Drosophila melanogaster Another transcription unit protein (Atu)

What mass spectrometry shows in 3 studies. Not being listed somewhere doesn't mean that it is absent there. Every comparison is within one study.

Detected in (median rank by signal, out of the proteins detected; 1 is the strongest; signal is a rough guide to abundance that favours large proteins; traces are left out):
- prepupa — no. 3500 of 6900 (1 study)

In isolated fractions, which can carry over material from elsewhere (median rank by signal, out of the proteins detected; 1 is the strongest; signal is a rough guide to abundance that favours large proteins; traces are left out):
- L2-4 cells, final pellet — no. 890 of 3300 (1 study)

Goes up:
- Drosophila S2R+ cells; Fl(2)d knockdown vs lacZ control knockdown: 1.6× (n=4)